== ATP6 – ATP synthase subunit a, Homo sapiens ==

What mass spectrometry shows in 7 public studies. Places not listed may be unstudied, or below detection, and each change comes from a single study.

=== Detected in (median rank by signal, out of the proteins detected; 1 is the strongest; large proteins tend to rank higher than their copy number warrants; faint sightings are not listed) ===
• hTERT-BJ-5ta fibroblasts  rank 1200 of 2300 (1 study)
• macrophages  rank 2100 of 3900 (1 study)
• KCNR cells  rank 3300 of 8700 (1 study)
• MAST109 cells  rank 3800 of 8700 (1 study)
• Mast97 cells  rank 3900 of 8700 (1 study)
• gingival fibroblasts (Homo sapiens with Human alphaherpesvirus 1)  rank 3000 of 5200 (1 study)
• A549 cells  rank 4300 of 8200 (1 study)
• MCF7 cells  rank 4600 of 8300 (1 study)
• HEK293 cells  rank 4600 of 8200 (1 study)
• HaCaT cells  rank 4800 of 8400 (1 study)
• RKO cells  rank 5000 of 7400 (1 study)
• PC-3 cells  rank 5100 of 7500 (1 study)
• U-87 MG cells  rank 5100 of 7400 (1 study)

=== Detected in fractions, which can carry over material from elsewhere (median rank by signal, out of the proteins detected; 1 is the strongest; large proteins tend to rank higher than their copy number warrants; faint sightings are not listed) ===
• glomerulus, cellular fraction  rank 330 of 2300 (1 study)

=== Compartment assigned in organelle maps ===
• mitochondrion  HEK293 cells